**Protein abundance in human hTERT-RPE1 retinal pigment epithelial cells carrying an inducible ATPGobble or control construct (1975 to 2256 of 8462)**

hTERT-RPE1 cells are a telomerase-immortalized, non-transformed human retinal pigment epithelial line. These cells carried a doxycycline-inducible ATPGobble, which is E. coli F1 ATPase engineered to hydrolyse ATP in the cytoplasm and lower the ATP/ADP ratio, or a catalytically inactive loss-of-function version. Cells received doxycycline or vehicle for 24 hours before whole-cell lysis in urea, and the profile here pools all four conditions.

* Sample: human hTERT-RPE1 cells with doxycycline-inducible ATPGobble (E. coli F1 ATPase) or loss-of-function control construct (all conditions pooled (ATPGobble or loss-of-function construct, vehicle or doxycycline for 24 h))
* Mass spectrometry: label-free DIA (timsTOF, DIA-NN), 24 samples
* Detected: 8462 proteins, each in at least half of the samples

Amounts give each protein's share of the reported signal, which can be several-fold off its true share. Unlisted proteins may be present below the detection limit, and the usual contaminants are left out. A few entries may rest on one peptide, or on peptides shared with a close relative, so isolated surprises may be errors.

gene,name,share (ppm),seen_in
MRE11,Double-strand break repair protein MRE11,69,24/24
DDX42,ATP-dependent RNA helicase DDX42,69,24/24
ECHDC1,Ethylmalonyl-CoA decarboxylase,69,24/24
ACAA1,"3-ketoacyl-CoA thiolase, peroxisomal",69,24/24
PPP2R5E,Serine/threonine-protein phosphatase 2A 56 kDa regulatory subunit epsilon isoform,69,24/24
CTSA,Lysosomal protective protein,69,24/24
GAMT,Guanidinoacetate N-methyltransferase,69,24/24
UHRF1,E3 ubiquitin-protein ligase UHRF1,69,24/24
MTREX,Exosome RNA helicase MTR4,69,24/24
OGA,Protein O-GlcNAcase,69,24/24
SPAG9,C-Jun-amino-terminal kinase-interacting protein 4,69,24/24
ZNF326,DBIRD complex subunit ZNF326,69,24/24
GALK1,Galactokinase,69,24/24
STXBP1,Syntaxin-binding protein 1,69,24/24
THUMPD1,THUMP domain-containing protein 1,69,24/24
CPSF3,Cleavage and polyadenylation specificity factor subunit 3,69,24/24
REXO2,"Oligoribonuclease, mitochondrial",69,24/24
RPRD1B,Regulation of nuclear pre-mRNA domain-containing protein 1B,69,24/24
MCRIP1,Mapk-regulated corepressor-interacting protein 1,69,24/24
INF2,Inverted formin-2,69,24/24
CKS1B,Cyclin-dependent kinases regulatory subunit 1,69,24/24
LRSAM1,E3 ubiquitin-protein ligase LRSAM1,69,24/24
ZW10,Centromere/kinetochore protein zw10 homolog,69,24/24
PQBP1,Polyglutamine-binding protein 1,69,24/24
ERCC6,DNA excision repair protein ERCC-6,69,24/24
PPP6R3,Serine/threonine-protein phosphatase 6 regulatory subunit 3,69,24/24
SEC16A,Protein transport protein Sec16A,69,24/24
CSTF3,Cleavage stimulation factor subunit 3,69,24/24
ATP5MG,"ATP synthase F(0) complex subunit g, mitochondrial",69,24/24
UBA5,Ubiquitin-like modifier-activating enzyme 5,68,24/24
ZNF706,Zinc finger protein 706,68,24/24
RAE1,mRNA export factor RAE1,68,24/24
UBTF,Nucleolar transcription factor 1,68,24/24
PRPF4,U4/U6 small nuclear ribonucleoprotein Prp4,68,24/24
SSR1,Translocon-associated protein subunit alpha,68,24/24
PITPNA,Phosphatidylinositol transfer protein alpha isoform,68,24/24
GYS1,"Glycogen [starch] synthase, muscle",68,24/24
BUD31,Protein BUD31 homolog,68,24/24
TBCE,Tubulin-specific chaperone E,68,24/24
APLP2,Amyloid beta precursor like protein 2,68,24/24
PPP4R3A,Serine/threonine-protein phosphatase 4 regulatory subunit 3A,68,24/24
WASHC4,WASH complex subunit 4,68,24/24
NUDT9,"ADP-ribose pyrophosphatase, mitochondrial",68,24/24
PPP1R13L,RelA-associated inhibitor,68,24/24
RAVER1,Ribonucleoprotein PTB-binding 1,68,24/24
USP47,Ubiquitin carboxyl-terminal hydrolase 47,68,24/24
FXR2,RNA-binding protein FXR2,68,24/24
RAB8B,Ras-related protein Rab-8B,68,24/24
RRS1,Ribosome biogenesis regulatory protein homolog,68,24/24
CD47,Leukocyte surface antigen CD47,68,24/24
LSM6,U6 snRNA-associated Sm-like protein LSm6,68,24/24
ACSL1,Long-chain-fatty-acid--CoA ligase 1,67,24/24
PTBP3,Polypyrimidine tract-binding protein 3,67,24/24
RPA2,Replication protein A 32 kDa subunit,67,24/24
CDK4,Cyclin-dependent kinase 4,67,24/24
GOLGA2,Golgin subfamily A member 2,67,24/24
C11orf54,Ester hydrolase C11orf54,67,24/24
P4HA2,Prolyl 4-hydroxylase subunit alpha-2,67,24/24
MEMO1,Protein MEMO1,67,24/24
DDX27,Probable ATP-dependent RNA helicase DDX27,67,24/24
ZRANB2,Zinc finger Ran-binding domain-containing protein 2,67,24/24
C3,Complement C3,67,24/24
PTK2,Focal adhesion kinase 1,67,24/24
EXOSC2,Exosome complex component RRP4,67,24/24
DGKH,Diacylglycerol kinase eta,67,24/24
SMG1,Serine/threonine-protein kinase SMG1,67,24/24
FAM50A,Protein FAM50A,67,24/24
SCCPDH,Saccharopine dehydrogenase-like oxidoreductase,67,24/24
GPKOW,G-patch domain and KOW motifs-containing protein,67,24/24
ATXN2,Ataxin-2,67,24/24
OXCT1,"Succinyl-CoA:3-ketoacid coenzyme A transferase 1, mitochondrial",67,24/24
SHOC2,Leucine-rich repeat protein SHOC-2,67,24/24
CTBP2,C-terminal-binding protein 2,67,24/24
USP7,Ubiquitin carboxyl-terminal hydrolase 7,67,24/24
NIFK,MKI67 FHA domain-interacting nucleolar phosphoprotein,66,24/24
EIF2B5,Translation initiation factor eIF2B subunit epsilon,66,24/24
MYO9B,Unconventional myosin-IXb,66,24/24
PRKAA1,5'-AMP-activated protein kinase catalytic subunit alpha-1,66,24/24
PLAUR,Urokinase plasminogen activator surface receptor,66,24/24
PPID,Peptidyl-prolyl cis-trans isomerase D,66,24/24
MRPL40,Large ribosomal subunit protein mL40,66,24/24
FAF1,FAS-associated factor 1,66,24/24
CREBBP,CREB-binding protein,66,24/24
OGDH,2-oxoglutarate dehydrogenase complex component E1,66,24/24
ANKRD13A,Ankyrin repeat domain-containing protein 13A,66,24/24
UBAP2,Ubiquitin-associated protein 2,66,24/24
CSTF1,Cleavage stimulation factor subunit 1,66,24/24
MAP4K5,Mitogen-activated protein kinase kinase kinase kinase 5,66,24/24
PRPSAP1,Phosphoribosyl pyrophosphate synthase-associated protein 1,66,24/24
GRK2,Beta-adrenergic receptor kinase 1,66,24/24
UQCRFS1,"Cytochrome b-c1 complex subunit Rieske, mitochondrial",66,24/24
DAB2,Disabled homolog 2,66,24/24
NHP2,H/ACA ribonucleoprotein complex subunit 2,66,24/24
PKP4,Plakophilin-4,66,24/24
ZFR,Zinc finger RNA-binding protein,66,24/24
RAD50,DNA repair protein RAD50,66,24/24
BACC1,BPTF-associated chromatin complex component 1,66,24/24
RBM47,RNA-binding protein 47,66,23/24
RFK,Riboflavin kinase,66,23/24
ECH1,"Delta(3,5)-Delta(2,4)-dienoyl-CoA isomerase, mitochondrial",66,24/24
NDUFA4,Cytochrome c oxidase subunit NDUFA4,66,24/24
VAPB,Vesicle-associated membrane protein-associated protein B/C,65,24/24
HEXA,Beta-hexosaminidase subunit alpha,65,24/24
RAB8A,Ras-related protein Rab-8A,65,24/24
AFAP1,Actin filament-associated protein 1,65,24/24
CPOX,"Oxygen-dependent coproporphyrinogen-III oxidase, mitochondrial",65,24/24
RPL26L1,Ribosomal protein uL24-like,65,23/24
TOMM70,Mitochondrial import receptor subunit TOM70,65,24/24
SCYL1,N-terminal kinase-like protein,65,24/24
TIMM9,Mitochondrial import inner membrane translocase subunit Tim9,65,24/24
STUB1,E3 ubiquitin-protein ligase CHIP,65,24/24
RRP12,RRP12-like protein,65,24/24
IKBKG,NF-kappa-B essential modulator,65,24/24
GAPVD1,GTPase-activating protein and VPS9 domain-containing protein 1,65,24/24
LUZP1,Leucine zipper protein 1,65,24/24
RBFOX2,RNA binding protein fox-1 homolog 2,65,24/24
PDE1C,"Dual specificity calcium/calmodulin-dependent 3',5'-cyclic nucleotide phosphodiesterase 1C",65,24/24
LSM7,U6 snRNA-associated Sm-like protein LSm7,65,24/24
MSH6,DNA mismatch repair protein Msh6,65,24/24
LOX,Protein-lysine 6-oxidase,65,24/24
AK6,Adenylate kinase isoenzyme 6,65,24/24
GUK1,Guanylate kinase,65,24/24
EXOSC8,Exosome complex component RRP43,65,24/24
SMAP1,Stromal membrane-associated protein 1,65,24/24
NT5C2,Cytosolic purine 5'-nucleotidase,65,24/24
MOV10,Helicase MOV-10,64,24/24
PLRG1,Pleiotropic regulator 1,64,24/24
ABHD10,"Palmitoyl-protein thioesterase ABHD10, mitochondrial",64,24/24
SART1,U4/U6.U5 tri-snRNP-associated protein 1,64,24/24
LIMCH1,LIM and calponin homology domains-containing protein 1,64,24/24
DCBLD2,"Discoidin, CUB and LCCL domain-containing protein 2",64,24/24
AIFM1,"Apoptosis-inducing factor 1, mitochondrial",64,24/24
NDUFA10,"NADH dehydrogenase [ubiquinone] 1 alpha subcomplex subunit 10, mitochondrial",64,24/24
CRYZL1,Quinone oxidoreductase-like protein 1,64,24/24
PMVK,Phosphomevalonate kinase,64,24/24
LUC7L,Putative RNA-binding protein Luc7-like 1,64,24/24
DLG1,Disks large homolog 1,64,24/24
LRRFIP2,Leucine-rich repeat flightless-interacting protein 2,64,24/24
SPR,Sepiapterin reductase,64,24/24
NFYB,Nuclear transcription factor Y subunit beta,64,24/24
GNPDA1,Glucosamine-6-phosphate deaminase 1,64,24/24
ROCK2,Rho-associated protein kinase 2,64,24/24
OSTF1,Osteoclast-stimulating factor 1,64,24/24
ANKFY1,Rabankyrin-5,64,24/24
HMGN1,Non-histone chromosomal protein HMG-14,64,24/24
ERMP1,Endoplasmic reticulum metallopeptidase 1,64,22/24
ERC1,ELKS/Rab6-interacting/CAST family member 1,64,24/24
RPF2,Ribosome production factor 2 homolog,64,24/24
DNM3,Dynamin-3,64,24/24
SHCBP1,SHC SH2 domain-binding protein 1,64,24/24
POLR2B,DNA-directed RNA polymerase II subunit RPB2,63,24/24
TOR1AIP1,Torsin-1A-interacting protein 1,63,24/24
CCDC47,PAT complex subunit CCDC47,63,24/24
THOC2,THO complex subunit 2,63,24/24
MON2,Protein MON2 homolog,63,24/24
UBLCP1,Ubiquitin-like domain-containing CTD phosphatase 1,63,24/24
CHLSN,Protein cholesin,63,24/24
CEP55,Centrosomal protein of 55 kDa,63,24/24
PCYOX1,Prenylcysteine oxidase 1,63,24/24
FTSJ3,pre-rRNA 2'-O-ribose RNA methyltransferase FTSJ3,63,24/24
STX12,Syntaxin-12,63,24/24
NEDD1,Protein NEDD1,63,24/24
TCF25,Ribosome quality control complex subunit TCF25,63,24/24
HSDL2,Hydroxysteroid dehydrogenase-like protein 2,63,24/24
NDUFA5,NADH dehydrogenase [ubiquinone] 1 alpha subcomplex subunit 5,63,24/24
ADPRS,ADP-ribosylhydrolase ARH3,63,24/24
PYCR1,"Pyrroline-5-carboxylate reductase 1, mitochondrial",63,24/24
ITGA11,Integrin alpha-11,63,24/24
MAD2L1,Mitotic spindle assembly checkpoint protein MAD2A,63,24/24
PDE12,"2',5'-phosphodiesterase 12",63,24/24
ALDH16A1,Aldehyde dehydrogenase family 16 member A1,63,24/24
AGPS,"Alkyldihydroxyacetonephosphate synthase, peroxisomal",63,24/24
LIN7C,Protein lin-7 homolog C,63,24/24
AXL,Tyrosine-protein kinase receptor UFO,63,24/24
MMP14,Matrix metalloproteinase-14,63,24/24
PTPN11,Tyrosine-protein phosphatase non-receptor type 11,63,24/24
PTK7,Inactive tyrosine-protein kinase 7,63,24/24
ARHGAP17,Rho GTPase-activating protein 17,63,24/24
STK38,Serine/threonine-protein kinase 38,63,24/24
EBNA1BP2,Probable rRNA-processing protein EBP2,63,24/24
RDH11,Retinol dehydrogenase 11,63,24/24
TPMT,Thiopurine S-methyltransferase,63,24/24
POLD1,DNA polymerase delta catalytic subunit,63,24/24
LTN1,E3 ubiquitin-protein ligase listerin,63,24/24
DNMBP,Dynamin-binding protein,63,24/24
CIP2A,Protein CIP2A,63,24/24
DCPS,m7GpppX diphosphatase,63,24/24
ARL8A,ADP-ribosylation factor-like protein 8A,62,24/24
RTCA,RNA 3'-terminal phosphate cyclase,62,24/24
YTHDF3,YTH domain-containing family protein 3,62,24/24
ARMC9,LisH domain-containing protein ARMC9,62,24/24
OSBP,Oxysterol-binding protein 1,62,24/24
COMMD8,COMM domain-containing protein 8,62,24/24
ABCF3,ATP-binding cassette sub-family F member 3,62,24/24
DNPEP,Aspartyl aminopeptidase,62,24/24
PPP2CB,Serine/threonine-protein phosphatase 2A catalytic subunit beta isoform,62,24/24
CDC42BPB,Serine/threonine-protein kinase MRCK beta,62,24/24
SNF8,Vacuolar-sorting protein SNF8,62,24/24
NECAP2,Adaptin ear-binding coat-associated protein 2,62,24/24
OCC1,Overexpressed in colon carcinoma 1 protein,62,24/24
WDR11,WD repeat-containing protein 11,62,24/24
MSH3,DNA mismatch repair protein Msh3,62,24/24
PRPF6,Pre-mRNA-processing factor 6,62,24/24
BABAM2,BRISC and BRCA1-A complex member 2,62,24/24
ASF1A,Histone chaperone ASF1A,62,24/24
SLC25A11,Mitochondrial 2-oxoglutarate/malate carrier protein,62,24/24
GRSF1,G-rich sequence factor 1,62,24/24
ATP6V0A1,V-type proton ATPase 116 kDa subunit a 1,62,24/24
XPOT,Exportin-T,62,24/24
RB1,Retinoblastoma-associated protein,62,24/24
HDAC2,Histone deacetylase 2,62,24/24
NRDC,Nardilysin,61,24/24
SUCLA2,"Succinate--CoA ligase [ADP-forming] subunit beta, mitochondrial",61,24/24
AKT1,RAC-alpha serine/threonine-protein kinase,61,24/24
TBC1D15,TBC1 domain family member 15,61,24/24
NUP205,Nuclear pore complex protein Nup205,61,24/24
IK,Protein Red,61,24/24
SPATS2,Spermatogenesis-associated serine-rich protein 2,61,24/24
GTF2F1,General transcription factor IIF subunit 1,61,24/24
RNF220,E3 ubiquitin-protein ligase RNF220,61,24/24
C8orf33,UPF0488 protein C8orf33,61,24/24
FTO,Alpha-ketoglutarate-dependent dioxygenase FTO,61,24/24
TBL1XR1,F-box-like/WD repeat-containing protein TBL1XR1,61,24/24
SHC1,SHC-transforming protein 1,61,24/24
DIAPH3,Protein diaphanous homolog 3,61,24/24
ESYT2,Extended synaptotagmin-2,61,24/24
SF3B4,Splicing factor 3B subunit 4,61,24/24
EML4,Echinoderm microtubule-associated protein-like 4,61,24/24
NUDT4B,Diphosphoinositol polyphosphate phosphohydrolase NUDT4B,61,24/24
PPP1R2,Protein phosphatase inhibitor 2,61,24/24
ADD3,Gamma-adducin,61,24/24
PMM2,Phosphomannomutase 2,60,24/24
DIS3,Exosome complex exonuclease RRP44,60,24/24
NUDT4,Diphosphoinositol polyphosphate phosphohydrolase 2,60,24/24
GTF2B,Transcription initiation factor IIB,60,24/24
TRIM5,Tripartite motif-containing protein 5,60,24/24
EXOSC7,Exosome complex component RRP42,60,24/24
RNF114,E3 ubiquitin-protein ligase RNF114,60,24/24
FAM83D,Protein FAM83D,60,24/24
GTF2F2,General transcription factor IIF subunit 2,60,24/24
POLR3A,DNA-directed RNA polymerase III subunit RPC1,60,24/24
ATAD3B,ATPase family AAA domain-containing protein 3B,60,24/24
CCDC22,Coiled-coil domain-containing protein 22,60,24/24
CYLD,Ubiquitin carboxyl-terminal hydrolase CYLD,60,24/24
GSTK1,Glutathione S-transferase kappa 1,60,24/24
PLCG1,"1-phosphatidylinositol 4,5-bisphosphate phosphodiesterase gamma-1",60,24/24
GTF2A1,Transcription initiation factor IIA subunit 1,60,24/24
RBPMS,RNA-binding protein with multiple splicing,60,24/24
GOLGA3,Golgin subfamily A member 3,60,24/24
BLOC1S5,Biogenesis of lysosome-related organelles complex 1 subunit 5,60,23/24
SYNC,Syncoilin,60,24/24
MTMR6,"Phosphatidylinositol-3,5-bisphosphate 3-phosphatase MTMR6",60,24/24
ME2,"NAD-dependent malic enzyme, mitochondrial",60,24/24
FRYL,Protein furry homolog-like,60,24/24
HACD3,Very-long-chain (3R)-3-hydroxyacyl-CoA dehydratase 3,60,24/24
MBOAT7,Membrane-bound acylglycerophosphatidylinositol O-acyltransferase MBOAT7,60,24/24
TECR,Very-long-chain enoyl-CoA reductase,60,24/24
UTRN,Utrophin,60,24/24
SPTLC1,Serine palmitoyltransferase 1,60,24/24
PEG10,Retrotransposon-derived protein PEG10,60,24/24
NUP43,Nucleoporin Nup43,60,24/24
KCTD10,BTB/POZ domain-containing adapter for CUL3-mediated RhoA degradation protein 3,59,24/24
SCAMP1,Secretory carrier-associated membrane protein 1,59,24/24
GSK3A,Glycogen synthase kinase-3 alpha,59,24/24
MSTO1,Protein misato homolog 1,59,24/24
POLR2A,DNA-directed RNA polymerase II subunit RPB1,59,24/24
SNAP23,Synaptosomal-associated protein 23,59,24/24
GPX4,Phospholipid hydroperoxide glutathione peroxidase GPX4,59,24/24
MTR,Methionine synthase,59,24/24
STRN3,Striatin-3,59,24/24
TJP2,Tight junction protein 2,59,24/24
TMEM33,Transmembrane protein 33,59,24/24
GGA1,ADP-ribosylation factor-binding protein GGA1,59,24/24
SON,Protein SON,59,24/24
MYO1E,Unconventional myosin-Ie,59,24/24
RPAP3,RNA polymerase II-associated protein 3,59,24/24
UBASH3A,Ubiquitin-associated and SH3 domain-containing protein A,59,24/24
ITCH,E3 ubiquitin-protein ligase Itchy homolog,59,24/24
SLC25A1,"Tricarboxylate transport protein, mitochondrial",59,24/24
PIP4K2C,Phosphatidylinositol 5-phosphate 4-kinase type-2 gamma,59,24/24
NDUFB4,NADH dehydrogenase [ubiquinone] 1 beta subcomplex subunit 4,59,24/24
VPS51,Vacuolar protein sorting-associated protein 51 homolog,59,24/24